## Homo sapiens CISH, Cytokine-inducible SH2-containing protein [Q9NSE2]

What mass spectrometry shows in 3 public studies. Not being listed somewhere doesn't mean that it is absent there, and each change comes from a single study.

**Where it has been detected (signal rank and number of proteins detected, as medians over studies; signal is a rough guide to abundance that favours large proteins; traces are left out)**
- Huh7 cells (Homo sapiens with Dengue virus)	no. 860 of 1800 (1 study)
- Huh7 cells (Homo sapiens with Zika virus)	no. 970 of 1800 (1 study)
- Huh7 cells (Homo sapiens with Poliovirus)	no. 980 of 1800 (1 study)
- lymphoma cell lines	no. 6000 of 9100 (1 study)

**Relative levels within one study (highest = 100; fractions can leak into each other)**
- ALL-SIL cells 100, DND-41 cells 98, COG-LL-332h cells 90, CCRF-HSB-2 cells 45, down to NALM-16 cells 4